**2-Phenylacetamide**

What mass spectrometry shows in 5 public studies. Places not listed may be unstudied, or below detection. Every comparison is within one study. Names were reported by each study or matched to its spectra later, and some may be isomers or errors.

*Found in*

* esophagus (Homo sapiens)  1 study
* liver (Macaca fascicularis)  1 study
* hepatic portal vein serum (Macaca fascicularis)  1 study
* kidney (Mus musculus)  1 study

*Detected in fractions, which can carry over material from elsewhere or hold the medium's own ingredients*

* HL-1 cells, culture medium (Mus musculus)  1 study

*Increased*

* colorectal cancer vs healthy controls, in human feces: 2.2-fold (n=30)

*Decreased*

* MuRF1 shRNA vs scrambled shRNA, after 6 h stretch, in culture medium of HL-1 atrial cardiomyocyte cells transduced with MuRF1 shRNA adenovirus vs culture medium of HL-1 atrial cardiomyocyte cells transduced with scrambled shRNA adenovirus: quantified only in Scramble stretch (n=6)